# putative succinate-Coenzyme A ligase, beta subunit (TGGT1_309752) in Toxoplasma gondii

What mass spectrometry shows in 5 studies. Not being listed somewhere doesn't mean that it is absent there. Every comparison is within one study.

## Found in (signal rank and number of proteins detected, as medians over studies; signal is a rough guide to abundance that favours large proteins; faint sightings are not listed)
tachyzoites | #270 of 4400 (3 studies, 240 to 500)
cultured cells | #280 of 2600 (1 study)

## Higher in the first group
cultured human cells | Toxoplasma gondii infection vs uninfected | quantified only in infected (n=6)